== Caenorhabditis elegans sel-2 (Putative neurobeachin homolog) ==

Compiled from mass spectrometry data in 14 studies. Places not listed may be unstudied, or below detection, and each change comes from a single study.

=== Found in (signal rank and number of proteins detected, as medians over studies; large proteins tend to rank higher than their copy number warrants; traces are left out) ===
gravid adult  no. 450 of 3400 (1 study)
young adult  no. 1200 of 5200 (2 studies, 620 to 1800)
larva  no. 1200 of 3300 (1 study)
dauer larva  no. 1300 of 3100 (1 study)
embryo  no. 1100 of 1900 (1 study)
L4 larva  no. 2600 of 6000 (1 study)
whole body  no. 2500 of 5200 (3 studies, 2300 to 2900)
whole animal  no. 2400 of 4700 (2 studies, 2000 to 2900)
whole organism  no. 2600 of 4500 (3 studies, 2400 to 2800)

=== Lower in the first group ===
soluble fraction of lysate from non-synchronized hsp-17 deletion Caenorhabditis elegans heated at 37 °C; added Hsp17 vs no added chaperone: 1.5x (n=4)
soluble fraction of lysate from non-synchronized hsp-17 deletion Caenorhabditis elegans heated at 37 °C; added Sip1 vs no added chaperone: 3.5x (n=4)
whole adult C. elegans worms; day 5 vs day 1 of adulthood, wild type: 1.8x (n=4)
whole adult C. elegans worms; day 15 vs day 1 of adulthood, wild type: 1.7x (n=4)

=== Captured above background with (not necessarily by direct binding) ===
antiserum co-immunoprecipitations from lysate of mixed-stage Caenorhabditis elegans worms; Sip1 pull-down vs pre-immune serum control, at 37 °C: 3.3x (n=3)
antiserum co-immunoprecipitations from lysate of mixed-stage Caenorhabditis elegans worms; Hsp16.2 pull-down vs pre-immune serum control, at 37 °C: 3.4x (n=3)